Homo sapiens Protein CBFA2T2 (CBFA2T2)

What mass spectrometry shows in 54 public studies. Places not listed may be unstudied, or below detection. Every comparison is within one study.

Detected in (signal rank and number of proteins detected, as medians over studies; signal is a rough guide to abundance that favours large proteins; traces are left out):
- IMR-32 cells; #1300 of 3200 (1 study)
- trophectoderm-like cells; #2200 of 8600 (1 study)
- Merkel cell carcinoma xenograft tumor (Homo sapiens with Mus musculus); #2900 of 11000 (1 study)
- D283 Med cells; #3300 of 9600 (1 study)
- hCMEC/D3 cells; #2000 of 3200 (1 study)
- naive pluripotent stem cells; #2500 of 4300 (1 study)
- K562 cells; #3500 of 8200 (2 studies, 1600 to 5400)
- MM1 cells; #3100 of 5900 (1 study)
- WaGa cells (Homo sapiens with Merkel cell polyomavirus); #2700 of 4200 (1 study)
- THP-1 cells; #3500 of 6100 (1 study)
- COR-L24 cells; #4200 of 8500 (1 study)
- SK-N-BE(2) cells; #3600 of 5600 (1 study)
- medulloblastoma tumor; #4500 of 8300 (1 study)
- medulloblastoma; #4400 of 7700 (2 studies)
- NALM-6 cells; #4500 of 8100 (1 study)
- KBM-7 cells; #4400 of 7500 (1 study)
- SK-N-BE(2) cells (Homo sapiens with Human alphaherpesvirus 3); #3900 of 5600 (1 study)
- PLB-985 cells; #4000 of 5900 (1 study)
- Kasumi-1 cells; #4000 of 5900 (1 study)
- KG-1 cells; #4100 of 6000 (1 study)
- SH-SY5Y cells; #4900 of 8700 (5 studies, 3000 to 5400)
- Mono-Mac-6 cells; #4100 of 6000 (1 study)
- T-ALL cells; #4600 of 7500 (1 study)
- Jurkat cells; #4700 of 7700 (1 study)
- NCI-H660 cells; #5300 of 9500 (1 study)
- MCF7 cells; #5200 of 8900 (1 study)
- embryoid bodies; #4800 of 7200 (1 study)
- induced pluripotent stem cells; #5400 of 8400 (2 studies, 4200 to 6700)
- induced neurons; #5300 of 7800 (2 studies, 3700 to 6900)
- mobilized peripheral blood CD34+ cells; #5700 of 8300 (1 study)
- MAST109 cells; #6000 of 8700 (1 study)
- Mast97 cells; #6100 of 8700 (1 study)

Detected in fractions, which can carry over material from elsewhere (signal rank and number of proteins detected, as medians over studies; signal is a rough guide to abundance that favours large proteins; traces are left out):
- naive pluripotent stem cells, chromatin; #1400 of 5600 (1 study)
- Jurkat cells, extracellular vesicles; #1300 of 4600 (1 study)

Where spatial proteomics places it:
- nucleus; NCI-H1568 cells, NCI-H1975 cells, NCI-H2009 cells, NCI-H727 cells

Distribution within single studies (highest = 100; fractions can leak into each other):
- HCC1569 cells 100, HCC1187 cells 66, LCC2 cells 58, HCC1937 cells 48, down to SK-BR-3 cells 39
- HPB-ALL cells 100, KARPAS-45 cells 66, RPMI-8402 cells 63, ALL-PO cells 58, down to COG-LL-356h cells 22
- COR-L24 cells 100, KYSE-270 cells 9

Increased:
- human HEK293T cells; MG132 vs DMSO in complete medium: 1.7x (n=4)
- human HEK293T cells; MG132 vs DMSO in cysteine-free medium: 1.5x (n=4)
- H9 human embryonic stem cells differentiating into induced neurons by NGN2 induction; day 1 vs day 0 of neuronal differentiation: 6x (n=2)
- H9 human embryonic stem cells differentiating into induced neurons by NGN2 induction; day 2 vs day 0 of neuronal differentiation: 5.5x (n=2)
- H9 human embryonic stem cells differentiating into induced neurons by NGN2 induction; day 4 vs day 0 of neuronal differentiation: 3.7x (n=2)
- H9 human embryonic stem cells differentiating into induced neurons by NGN2 induction; day 6 vs day 0 of neuronal differentiation: 5.9x (n=2); this study has 3 more such comparisons
- human KOLF2.1J iPSCs differentiated into neurons in culture; day 3 of neuronal differentiation vs undifferentiated iPSCs: 4.8x (n=5)
- human KOLF2.1J iPSCs differentiated into neurons in culture; day 7 of neuronal differentiation vs undifferentiated iPSCs: 2.4x (n=5)
- human KOLF2.1J iPSCs differentiated into neurons in culture; day 10 of neuronal differentiation vs undifferentiated iPSCs: 2.2x (n=5)
- human KOLF2.1J iPSCs differentiated into neurons in culture; day 14 of neuronal differentiation vs undifferentiated iPSCs: 2.1x (n=5); this study has 2 more such comparisons
- human NGN3-inducible iPSC-derived neurons (NGN3m line) differentiated in culture; day 1 vs day 0 of doxycycline-induced NGN3 differentiation: quantified only in Day 1 (n=3)
- human NGN3-inducible iPSC-derived neurons (NGN3m line) differentiated in culture; day 3 vs day 0 of doxycycline-induced NGN3 differentiation: quantified only in Day 3 (n=3)
- early-stage non-small cell lung cancer tumours; large cell neuroendocrine carcinoma vs adenocarcinoma: 3.1x (n=10)
- human MCF-7 breast cancer cells FACS-sorted from 3D spheroids; co-culture with neural progenitor cells vs spheroids alone: 1.8x (n=4)
- human ReNcell neural stem cells differentiated into neurons; day 3 vs day 0 of neuronal induction, 2D culture: 1.6x (n=2)
- human ReNcell neural stem cells differentiated into neurons; day 8 vs day 0 of neuronal induction, 3D culture: 2.8x (n=2)
- human ReNcell neural stem cells differentiated into neurons; day 18 vs day 0 of neuronal induction, 3D culture: 3.5x (n=2)
- human SW1222 colorectal cancer cells; acidic pH 6.4 vs pH 7.4, both in hypoxia: 1.7x (n=3)

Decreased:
- embryoid bodies differentiated from human hi12 iPSCs vs human hi12 induced pluripotent stem cells; embryoid bodies vs iPSCs: 1.3x (n=3)
- embryoid bodies differentiated from human H9 embryonic stem cells vs human H9 embryonic stem cells; embryoid body differentiation vs undifferentiated stem cells: 1.7x (n=3)
- embryoid bodies differentiated from human HS980 embryonic stem cells vs human HS980 embryonic stem cells; embryoid body differentiation vs undifferentiated stem cells: 2.2x (n=3)
- human HEK293T cells; 10-fold excess cysteine vs complete medium (24 h): 1.7x (n=4)
- human Ff-I01 iPSCs differentiated into hepatocyte-like cells in 2D culture; day 7 of differentiation vs day 0 iPSCs: 2.8x (n=3)
- human Ff-I01 iPSCs differentiated into hepatocyte-like cells in 2D culture; day 9 of differentiation vs day 0 iPSCs: 5.8x (n=3)
- human Ff-I01 iPSCs differentiated into hepatocyte-like cells in 2D culture; day 11 of differentiation vs day 0 iPSCs: 4.9x (n=3)
- human Ff-I01 iPSCs differentiated into hepatocyte-like cells in 2D culture; day 13 of differentiation vs day 0 iPSCs: 6.9x (n=3)
- human MDA-MB-231 breast cancer cells; palbociclib (7 days) vs DMSO, in serum-containing medium: 1.4x (n=2)
- human MDA-MB-231 breast cancer cells; palbociclib (7 days) vs DMSO, serum-free medium for the last 24 h: 1.3x (n=3)
- human NCI-H660 cells; compound T (48 h) vs DMSO: 1.7x (n=3)
- human SH-SY5Y neuroblastoma cells; FT671 vs DMSO, undifferentiated: 2.8x (n=3)
- human SH-SY5Y neuroblastoma cells; differentiation for 10 days vs undifferentiated, wild type: 1.6x (n=3)
- human SU-DHL-6 diffuse large B cell lymphoma cells; DOT1L inhibitor plus EZH2 inhibitor vs DMSO: 1.6x (n=4)
- human SW620 colorectal adenocarcinoma cells vs human SW480 colorectal adenocarcinoma cells; SW620 vs SW480 cells: 1.7x (n=3)
- human naive pluripotent stem cells differentiated in 2D culture toward trophectoderm; 2% DMSO vs N2B27 medium without DMSO: 2.2x
- human U251 glioblastoma cells under continuous temozolomide treatment; temozolomide for 6 days vs untreated: 3.2x (n=5)

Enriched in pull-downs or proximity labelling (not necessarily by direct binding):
- anti-GFP pull-downs from nuclear extracts of human K562 cells; GFP-LSD1 pull-down vs control pull-down: 7.8x (n=3)
- anti-IgG, anti-CXXC1 and anti-SETD1 immunoprecipitations from human multiple myeloma cells; CXXC1 pull-down vs IgG control: quantified only in CXXC1 IP (n=4)

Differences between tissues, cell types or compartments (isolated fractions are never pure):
- extracellular vesicles from conditioned medium of human Jurkat cells; 100,000 g pellet vs 10,000 g pellet: quantified only in 10K pellet (n=3)

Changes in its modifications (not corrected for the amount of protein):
- K258 acetylation (O43439): human HAP1 cells; MS-275 (3 µM, 24 h) vs untreated: 1.3x higher (n=3)
- K447 acetylation (O43439): human HAP1 cells; HDAC3 knockout with catalytically inactive HDAC3 vs wild type: 1.6x higher (n=3)
- S264 phosphorylation (O43439): human cardiac myocytes (HCM) in culture; 10% serum (10 min) vs untreated: 2x lower (n=4)
- S264 phosphorylation (O43439): human pancreatic ductal adenocarcinoma cells; copanlisib plus subasumstat (24 h) vs vehicle control (24 h): 1.8x higher (n=3)
- S264 phosphorylation (O43439): human SW-480 colorectal adenocarcinoma cells; LB-100 (4 µM, 12 h) vs untreated: 2.3x lower (n=4)
- S409 phosphorylation (O43439): human SW-480 colorectal adenocarcinoma cells; LB-100 (4 µM, 12 h) vs untreated: 1.7x lower (n=4)
- S412 phosphorylation (O43439): human Jurkat T cells; activation for 6 h vs unstimulated: 1.7x higher (n=3)
- S412 phosphorylation (O43439): human Jurkat T cells; activation for 18 h vs unstimulated: 2.5x higher (n=3)
- S551 phosphorylation (O43439): human Jurkat T cells; activation for 6 h vs unstimulated: 1.9x lower (n=3)
- S551 phosphorylation (O43439): human Jurkat T cells; activation for 18 h vs unstimulated: 3.6x lower (n=3)